Title: CAD (Aspartate carbamoyltransferase) in Canis lupus

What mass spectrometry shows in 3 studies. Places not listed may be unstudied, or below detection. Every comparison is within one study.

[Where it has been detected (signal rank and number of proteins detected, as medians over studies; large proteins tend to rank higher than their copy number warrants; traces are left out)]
mammary tumor: rank 380 of 2000 (1 study)
endothelial colony-forming cells: rank 1800 of 7200 (1 study)

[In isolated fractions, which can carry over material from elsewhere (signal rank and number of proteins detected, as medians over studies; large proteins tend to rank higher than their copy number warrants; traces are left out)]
dog uterine stromal cells, extracellular vesicles: rank 500 of 2200 (1 study)